Title: Proteins co-purifying with HA-tagged wild-type Tent5a from rat INS-1E insulinoma cells

Tent5a (also called FAM46A) is a non-canonical cytoplasmic poly(A) polymerase that lengthens the poly(A) tails of selected mRNAs, including insulin transcripts in pancreatic beta cells. Rat INS-1E beta cells carrying an inducible HA-tagged wild-type Tent5a were induced for 48 hours, and Tent5a was pulled down from cell lysates with anti-HA beads. Uninduced cells went through the same pull-down to show which proteins stick to the beads without the bait.

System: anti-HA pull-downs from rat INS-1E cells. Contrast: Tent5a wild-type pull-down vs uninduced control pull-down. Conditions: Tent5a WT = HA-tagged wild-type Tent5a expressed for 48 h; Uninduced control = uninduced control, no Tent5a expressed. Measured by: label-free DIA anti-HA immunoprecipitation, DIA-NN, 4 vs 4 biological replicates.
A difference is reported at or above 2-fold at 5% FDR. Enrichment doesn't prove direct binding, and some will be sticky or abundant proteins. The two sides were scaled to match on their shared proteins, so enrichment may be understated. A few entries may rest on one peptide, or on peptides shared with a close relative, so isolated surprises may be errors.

Of 257 proteins compared, 80 were enriched.

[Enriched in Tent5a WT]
Fndc3b (Fibronectin type III domain containing 3B) [D4A0W7]: 220×, q=7e-05; Rtcb (RNA-splicing ligase RtcB homolog) [Q6AYT3]: 23×, q=0.01; Ndufa4 (Cytochrome c oxidase subunit NDUFA4) [A6IDY9]: 14×, q=0.001; Slc25a11 (Mitochondrial 2-oxoglutarate/malate carrier protein) [P97700]: 12×, q=0.02; Tufm (Elongation factor Tu, mitochondrial) [P85834]: 11×, q=0.004; Pkm (Pyruvate kinase PKM) [P11980]: 11×, q=0.01; Arf4 (ADP-ribosylation factor 4) [P61751]: 11×, q=0.004; Mtch2 (Mitochondrial carrier 2) [A0A8I6AK45]: 8.9×, q=0.001; Slc25a5 (ADP/ATP translocase 2) [Q09073]: 8.8×, q=0.001.
Atp2a2 (Sarcoplasmic/endoplasmic reticulum calcium ATPase 2) [P11507]: 7.8×, q=0.004; Slc25a3 (Solute carrier family 25 member 3) [P16036]: 7.6×, q=0.001; Rpn1 (Dolichyl-diphosphooligosaccharide--protein glycosyltransferase subunit 1) [P07153]: 7.5×, q=0.03; Rps3 (Small ribosomal subunit protein uS3) [P62909]: 7×, q=0.004; Ddx1 (ATP-dependent RNA helicase DDX1) [Q641Y8]: 6.9×, q=0.003; Slc25a4 (ADP/ATP translocase 1) [Q05962]: 6.6×, q=0.005; Tubb4b (Tubulin beta-4B chain) [Q6P9T8]: 6.5×, q=0.008; Camk2b (Calcium/calmodulin-dependent protein kinase type II subunit beta) [P08413]: 6.2×, q=0.02; Atp5f1b (ATP synthase F(1) complex catalytic subunit beta, mitochondrial) [P10719]: 5.5×, q=0.04.
Pcbp1 (Poly(rC) binding protein 1) [A0A8I6AH91]: 5×, q=0.02; Pklr (Pyruvate kinase PKLR) [P12928]: 4.7×, q=0.02; Atp5f1c (ATP synthase F(1) complex subunit gamma, mitochondrial) [P35435]: 4.7×, q=0.04; Arf5 (ADP-ribosylation factor 5) [P84083]: 4×, q=0.01; Hspd1 (60 kDa heat shock protein, mitochondrial) [P63039]: 3.9×, q=0.04; Tuba1c (Tubulin alpha-1C chain) [Q6AYZ1]: 3.2×, q=0.01; Tubb5 (Tubulin beta-5 chain) [P69897]: 2.8×, q=0.03; Rps20 (Small ribosomal subunit protein uS10) [P60868]: 2.5×, q=0.008; Eef1a1 (Elongation factor 1-alpha 1) [P62630]: 2.4×, q=0.04.

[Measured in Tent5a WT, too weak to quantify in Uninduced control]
Tuba4a (Tubulin alpha-4A chain) [Q5XIF6]: 4/4 replicates; Slc25a10 (Mitochondrial dicarboxylate carrier) [O89035]: 4/4 replicates; Nudt11 (Diphosphoinositol polyphosphate phosphohydrolase 3-alpha) [D3ZYH3]: 4/4 replicates; Gnas (Guanine nucleotide-binding protein G(s) subunit alpha isoforms XLas) [Q63803]: 4/4 replicates; Slc25a13 (Electrogenic aspartate/glutamate antiporter SLC25A13, mitochondrial) [F1LZW6]: 4/4 replicates; Rps12 (Small ribosomal subunit protein eS12) [P63324]: 4/4 replicates; Slc2a2 (Solute carrier family 2, facilitated glucose transporter member 2) [P12336]: 4/4 replicates; Rpl32 (Large ribosomal subunit protein eL32) [P62912]: 4/4 replicates; Park7 (Parkinson disease protein 7 homolog) [O88767]: 4/4 replicates.
Rpl30 (Large ribosomal subunit protein eL30) [P62890]: 4/4 replicates; Dnajb11 (DnaJ homolog subfamily B member 11) [Q6TUG0]: 4/4 replicates; Cfl1 (Cofilin-1) [P45592]: 4/4 replicates; Dpm1 (Dolichol-phosphate mannosyltransferase subunit 1) [D4A8N1]: 4/4 replicates; Hsd17b10 (3-hydroxyacyl-CoA dehydrogenase type-2) [O70351]: 4/4 replicates; Atp2a3 (Sarcoplasmic/endoplasmic reticulum calcium ATPase 3) [P18596]: 4/4 replicates; Rack1 (Small ribosomal subunit protein RACK1) [P63245]: 4/4 replicates; Atp5mk (ATP synthase F(0) complex subunit k, mitochondrial) [Q9JJW3]: 4/4 replicates; Rps27l (Small ribosomal subunit protein eS27-like) [P24051]: 4/4 replicates.
Mcm3 (DNA replication licensing factor MCM3) [D3ZFP4]: 4/4 replicates; Hdlbp (Vigilin) [Q9Z1A6]: 4/4 replicates; Uqcrq (Cytochrome b-c1 complex subunit 8) [Q7TQ16]: 4/4 replicates; Gnb1/Gnb2 (Guanine nucleotide-binding protein G(I)/G(S)/G(T) subunit beta-1) [P54311]: 4/4 replicates; Slc25a12 (Electrogenic aspartate/glutamate antiporter SLC25A12, mitochondrial) [F1LX07]: 4/4 replicates; Preb (Guanine nucleotide-exchange factor SEC12) [Q9WTV0]: 4/4 replicates; Dnaja2 (DnaJ homolog subfamily A member 2) [O35824]: 4/4 replicates; Dstn (Destrin) [Q7M0E3]: 4/4 replicates; Prdx1 (Peroxiredoxin-1) [Q63716]: 4/4 replicates.
Farsa (Phenylalanine--tRNA ligase alpha subunit) [Q505J8]: 4/4 replicates; Sec61a1 (Protein transport protein Sec61 subunit alpha isoform 1) [P61621]: 4/4 replicates; Cct8 (T-complex protein 1 subunit theta) [D4ACB8]: 4/4 replicates; Cdk1 (Cyclin-dependent kinase 1) [P39951]: 4/4 replicates; U2af1 (U2 small nuclear RNA auxiliary factor 1) [Q3KR55]: 4/4 replicates; Timm50 (Mitochondrial import inner membrane translocase subunit TIM50) [A0A8I6ACU9]: 4/4 replicates; Alg2 (Alpha-1,3/1,6-mannosyltransferase ALG2) [G3V6U3]: 4/4 replicates; Dpysl2 (Dihydropyrimidinase-related protein 2) [P47942]: 4/4 replicates; Chchd3 (Coiled-coil-helix-coiled-coil-helix domain containing 3) [D3ZUX5]: 4/4 replicates.
Slc25a53 (Mcart1l protein) [B2GUW8]: 4/4 replicates; Slc27a4 (Arachidonate--CoA ligase) [G3V7V3]: 4/4 replicates; Tecr (Very-long-chain enoyl-CoA reductase) [Q64232]: 4/4 replicates; Copg1 (Coatomer subunit gamma-1) [Q4AEF8]: 4/4 replicates; Acp1 (Low molecular weight phosphotyrosine protein phosphatase) [P41498]: 4/4 replicates; Ssr1 (Translocon-associated protein subunit alpha) [Q7TPJ0]: 4/4 replicates; Hm13 (MCTS family member 2) [A0A8I6A6G8]: 4/4 replicates; Rab1A (Ras-related protein Rab-1A) [Q6NYB7]: 4/4 replicates; Prps1 (Ribose-phosphate pyrophosphokinase 1) [P60892]: 4/4 replicates.
Cdipt (CDP-diacylglycerol--inositol 3-phosphatidyltransferase) [P70500]: 4/4 replicates; Slc38a10 (Solute carrier family 38 member 10) [E9PT23]: 4/4 replicates; Psmc5 (26S proteasome regulatory subunit 8) [P62198]: 4/4 replicates; Tubb3 (Tubulin beta-3 chain) [Q4QRB4]: 4/4 replicates; Cct3 (T-complex protein 1 subunit gamma) [Q6P502]: 4/4 replicates; Arf3/Arf1 (ADP-ribosylation factor 3) [P61206]: 4/4 replicates; Cox5b (Cytochrome c oxidase subunit 5B, mitochondrial) [P12075]: 4/4 replicates; Isg20 (Interferon stimulated exonuclease 20) [Q5RJP5]: 4/4 replicates.

The most strongly enriched protein is Fndc3b, an integral ER-membrane protein that binds Tent5-family enzymes and anchors them to the endoplasmic reticulum. RtcB and DDX1, both parts of the tRNA-splicing ligase complex, also rank high, along with ER proteins such as Rpn1 and the calcium pump Atp2a2. Mitochondrial carriers (several Slc25 family members), ATP synthase subunits, tubulins and ribosomal proteins often co-purify nonspecifically with membrane-associated baits, so their enrichment may not reflect direct binding.